**Proteome of human SW480 colon cancer cells, untreated and Lappaol F-treated samples pooled [1-235 of 5174]**

SW480 is a colorectal adenocarcinoma cell line widely used as a model of colon cancer. Lappaol F is a lignan isolated from the fruits of burdock (Arctium lappa) that inhibits tumour cell growth and has been linked to suppression of the Hippo pathway effector YAP and to cell cycle arrest. Whole-cell lysates from untreated cells and from cells exposed to 25 or 50 umol/L Lappaol F for 24 h were labelled with isobaric tags, and their combined protein content is summarised here.

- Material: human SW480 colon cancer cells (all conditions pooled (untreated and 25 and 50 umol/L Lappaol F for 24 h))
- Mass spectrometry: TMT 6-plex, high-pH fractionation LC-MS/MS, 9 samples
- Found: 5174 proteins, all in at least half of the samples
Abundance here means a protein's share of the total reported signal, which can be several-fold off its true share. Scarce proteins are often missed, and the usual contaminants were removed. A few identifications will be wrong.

- HSP90AB1 [P08238]  0.78%
- HSP90AA1 [P07900]  0.61%
- PLEC [Q15149]  0.59%
- ACTG1/ACTB [P63261]  0.58%
- HSPA8 [P11142]  0.51%
- KRT8 [P05787]  0.51%
- AHNAK [Q09666]  0.5%
- MYH9 [P35579]  0.49%
- ENO1 [P06733]  0.35%
- HSPA5 [P11021]  0.35%
- EEF2 [P13639]  0.33%
- FASN [P49327]  0.31%
- PRKDC [P78527]  0.31%
- FLNA [P21333]  0.3%
- DYNC1H1 [Q14204]  0.3%
- HSPD1 [P10809]  0.28%
- GAPDH [P04406]  0.28%
- PKM [P14618]  0.28%
- TUBB4B [P68371]  0.28%
- EZR [P15311]  0.27%
- LMNA [P02545]  0.27%
- HSP90B1 [P14625]  0.27%
- PPIA [P62937]  0.27%
- H2BC14/H2BC15/H2BC9/… [Q99879]  0.26%
- CCT8 [P50990]  0.24%
- PRDX1 [Q06830]  0.23%
- ACTN4 [O43707]  0.23%
- HNRNPM [P52272]  0.23%
- FLNB [O75369]  0.22%
- HSPA4 [P34932]  0.22%
- P4HB [P07237]  0.22%
- DSP [P15924]  0.21%
- NCL [P19338]  0.21%
- HSPA1B/HSPA1A [P0DMV9]  0.2%
- HSPA9 [P38646]  0.2%
- ANXA2/ANXA2P2 [P07355]  0.2%
- MKI67 [P46013]  0.2%
- HNRNPU [Q00839]  0.2%
- SPTAN1 [Q13813]  0.2%
- STIP1 [P31948]  0.2%
- LRPPRC [P42704]  0.19%
- PGK1 [P00558]  0.19%
- TLN1 [Q9Y490]  0.19%
- CLTC [Q00610]  0.19%
- SPTBN1 [Q01082]  0.19%
- TPR [P12270]  0.19%
- VCL [P18206]  0.18%
- EIF3A [Q14152]  0.18%
- NONO [Q15233]  0.18%
- EEF1A1/EEF1A1P5 [P68104]  0.18%, seen in 6 of 9
- ALDOA [P04075]  0.18%
- CCT3 [P49368]  0.17%
- EPRS1 [P07814]  0.17%
- YWHAZ [P63104]  0.17%
- NUMA1 [Q14980]  0.17%
- CCT5 [P48643]  0.16%
- NPM1 [P06748]  0.16%
- HNRNPA2B1 [P22626]  0.15%
- RPL5 [P46777]  0.15%
- H4C1 [P62805]  0.15%
- XRCC6 [P12956]  0.14%
- ACLY [P53396]  0.14%
- DDX5 [P17844]  0.14%
- EIF4G1 [Q04637]  0.14%
- TOP1 [P11387]  0.14%
- SNRNP200 [O75643]  0.14%
- PDIA4 [P13667]  0.14%
- MAP4 [P27816]  0.14%
- TPI1 [P60174]  0.13%
- KIF5B [P33176]  0.13%
- VCP [P55072]  0.13%
- CCT2 [P78371]  0.13%
- MDH2 [P40926]  0.13%
- GCN1 [Q92616]  0.13%
- HNRNPA1 [P09651]  0.13%
- RRBP1 [Q9P2E9]  0.13%
- PARP1 [P09874]  0.13%
- RPL4 [P36578]  0.13%
- PABPC1/PABPC3 [P11940]  0.13%
- YWHAE [P62258]  0.12%
- RANBP2 [P49792]  0.12%
- LMNB1 [P20700]  0.12%
- AKAP12 [Q02952]  0.12%
- ILF3 [Q12906]  0.12%
- KRT19 [P08727]  0.12%
- TRIM28 [Q13263]  0.12%
- ATP1A1 [P05023]  0.12%
- LDHB [P07195]  0.12%
- SFPQ [P23246]  0.12%
- CCT7 [Q99832]  0.12%
- IQGAP1 [P46940]  0.12%
- TKT [P29401]  0.12%
- EIF4A1 [P60842]  0.12%
- ATP5F1B [P06576]  0.12%
- ATP5F1A [P25705]  0.12%
- PDIA3 [P30101]  0.11%
- LMNB2 [Q03252]  0.11%
- PRPF8 [Q6P2Q9]  0.11%
- PA2G4 [Q9UQ80]  0.11%
- KRT18 [P05783]  0.11%
- RUVBL2 [Q9Y230]  0.11%
- HYOU1 [Q9Y4L1]  0.11%
- CKAP5 [Q14008]  0.11%
- EEF1G [P26641]  0.11%
- PFKP [Q01813]  0.11%
- H3C15/H3-4/H3C1/… [Q71DI3]  0.1%
- ATP2A2 [P16615]  0.1%
- DDX21 [Q9NR30]  0.1%
- TCP1 [P17987]  0.1%
- SYNCRIP [O60506]  0.1%
- CFL1 [P23528]  0.1%
- KHSRP [Q92945]  0.1%
- UBA1 [P22314]  0.1%
- NPEPPS [P55786]  0.1%
- RPS2 [P15880]  0.1%
- CALR [P27797]  0.1%
- EPPK1 [P58107]  0.1%
- RARS1 [P54136]  0.1%
- AARS1 [P49588]  0.099%
- NUDC [Q9Y266]  0.099%
- CCT6A [P40227]  0.099%
- CPOX [P36551]  0.099%
- HSPH1 [Q92598]  0.098%
- MTHFD1 [P11586]  0.098%
- ASNS [P08243]  0.098%
- FABP5 [Q01469]  0.098%
- IMMT [Q16891]  0.098%
- SND1 [Q7KZF4]  0.097%
- TARS1 [P26639]  0.096%
- DDX3X/DDX3Y [O00571]  0.096%
- HNRNPH1 [P31943]  0.096%
- GPI [P06744]  0.096%
- MSN [P26038]  0.095%
- DHX9 [Q08211]  0.095%
- TUBA1B [P68363]  0.094%
- NUP93 [Q8N1F7]  0.094%
- TRAP1 [Q12931]  0.094%
- HDLBP [Q00341]  0.094%
- XRCC5 [P13010]  0.093%
- PSMD2 [Q13200]  0.093%
- GLG1 [Q92896]  0.093%
- RACK1 [P63244]  0.093%
- SRRM2 [Q9UQ35]  0.093%
- HADHA [P40939]  0.092%
- TUFM [P49411]  0.092%
- PYGL [P06737]  0.092%
- RPS27A/UBB/UBC [P62979]  0.091%
- CAND1 [Q86VP6]  0.09%
- TUBA1A/TUBA3E [Q71U36]  0.089%
- TFRC [P02786]  0.089%
- EIF3C/EIF3CL [Q99613]  0.089%
- PGAM1/PGAM2/PGAM4 [P18669]  0.089%
- KPNB1 [Q14974]  0.088%
- RPS6 [P62753]  0.087%
- RSL1D1 [O76021]  0.087%
- NME1 [P15531]  0.087%
- MYOF [Q9NZM1]  0.086%
- KTN1 [Q86UP2]  0.086%
- IPO5 [O00410]  0.086%
- AHCY [P23526]  0.085%
- CAP1 [Q01518]  0.085%
- RPS4X/RPS4Y2/RPS4Y1 [P62701]  0.085%
- HNRNPC [P07910]  0.085%
- RUVBL1 [Q9Y265]  0.085%
- H1-4 [P10412]  0.085%
- SF3B1 [O75533]  0.084%
- DIAPH1 [O60610]  0.084%
- HNRNPD [Q14103]  0.084%
- PSIP1 [O75475]  0.084%
- FKBP4 [Q02790]  0.083%
- PAICS [P22234]  0.083%
- G6PD [P11413]  0.082%
- RBMX [P38159]  0.082%
- TPT1 [P13693]  0.082%
- RPS3A [P61247]  0.082%
- GART [P22102]  0.081%
- ANXA1 [P04083]  0.081%
- DDX46 [Q7L014]  0.081%
- CCT4 [P50991]  0.081%
- SFN [P31947]  0.081%
- DHX15 [O43143]  0.08%
- STMN1 [P16949]  0.08%
- NAA15 [Q9BXJ9]  0.08%
- RPL24 [P83731]  0.08%
- FSCN1 [Q16658]  0.08%
- RPS3 [P23396]  0.08%
- SUPT16H [Q9Y5B9]  0.079%
- RANGAP1 [P46060]  0.079%
- CKB [P12277]  0.079%
- LGALS1 [P09382]  0.079%
- UNC45A [Q9H3U1]  0.079%
- HNRNPL [P14866]  0.079%
- COPA [P53621]  0.079%
- EIF3B [P55884]  0.079%
- CANX [P27824]  0.078%
- AP2B1 [P63010]  0.078%
- RPL7A [P62424]  0.078%
- LDHA [P00338]  0.078%
- H2AX [P16104]  0.078%
- STRAP [Q9Y3F4]  0.078%
- EFTUD2 [Q15029]  0.078%
- IMPDH2 [P12268]  0.077%
- LARS1 [Q9P2J5]  0.077%
- COPB2 [P35606]  0.077%
- ST13/ST13P5 [P50502]  0.076%
- NSF [P46459]  0.076%
- SHMT2 [P34897]  0.076%
- CTNNA1 [P35221]  0.076%
- EIF3L [Q9Y262]  0.076%
- DARS1 [P14868]  0.076%
- GANAB [Q14697]  0.075%
- PFN1 [P07737]  0.075%
- HSPE1 [P61604]  0.075%
- LAP3 [P28838]  0.075%
- HNRNPA3 [P51991]  0.075%
- HMGB1/HMGB1P1 [P09429]  0.075%
- CALM1 [P62158]  0.075%
- PSMC3 [P17980]  0.075%
- SSRP1 [Q08945]  0.074%
- DNAJB1 [P25685]  0.074%
- CHD4 [Q14839]  0.073%
- UPF1 [Q92900]  0.073%
- FN1 [P02751]  0.073%
- THRAP3 [Q9Y2W1]  0.073%
- YWHAG [P61981]  0.073%
- ANXA5 [P08758]  0.073%
- SMC3 [Q9UQE7]  0.073%
- MT2A/MT1G [P02795]  0.073%
- GDI2 [P50395]  0.073%
- DNMT1 [P26358]  0.073%
- CSDE1 [O75534]  0.073%
- CDC37 [Q16543]  0.073%
- RPL3 [P39023]  0.072%
- GLUD1/GLUD2 [P00367]  0.072%
- MCM3 [P25205]  0.072%

Chaperones (HSP90 alpha and beta, HSC70, BiP, HSP60) and cytoskeletal or adhesion proteins (actin, plectin, myosin-9, filamins, ezrin, desmoplakin) rank highest, together with glycolytic enzymes such as enolase, GAPDH and pyruvate kinase, as expected for a fast-growing cultured line. Keratin 8 and desmoplakin reflect the epithelial origin of these cells, and the high rank of Ki-67 fits actively proliferating cells. Values are each protein's share of the total signal, not absolute amounts, and the nine replicates are cultures of a single cell line. Because treated and untreated cells are combined, levels of cell-cycle proteins represent a blend of both states.